Rattus norvegicus Rin1 (Ras and Rab interactor 1) [P97680]

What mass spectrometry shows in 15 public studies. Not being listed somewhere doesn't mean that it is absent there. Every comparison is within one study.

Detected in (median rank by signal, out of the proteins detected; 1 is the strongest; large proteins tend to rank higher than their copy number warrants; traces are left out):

- lateral septum — #1200 of 3800 (1 study)
- muscle — #740 of 1400 (1 study)
- medial amygdala — #2000 of 4500 (1 study)
- nucleus accumbens — #2300 of 5900 (2 studies, 2100 to 2500)
- kidney — #1600 of 2700 (1 study)
- medial prefrontal cortex — #2000 of 4500 (1 study)
- hippocampus — #2100 of 4800 (5 studies, 1900 to 4100)
- brain — #2100 of 3900 (1 study)
- frontal cortex — #2700 of 5800 (2 studies, 2300 to 3100)
- neocortex — #2100 of 3300 (1 study)

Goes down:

- 3D spheroid culture vs 2D monolayer culture, in primary cells from DMBA-induced mammary tumours of female Wistar rats, expanded in culture: 1.8-fold (n=5)

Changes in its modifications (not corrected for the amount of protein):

- S291 phosphorylation (P97680): DNP vs untreated, in differentiated rat L6 myotubes: 2.4-fold lower (n=4)
- S291 phosphorylation (P97680): aripiprazole vs untreated, in differentiated rat L6 myotubes: 2-fold lower (n=4)
- S457 phosphorylation (P97680): polymyxin B (1.0 mg/kg, 1 h) vs vehicle, in brain of adult male Sprague-Dawley rats: 2.2-fold higher (n=5)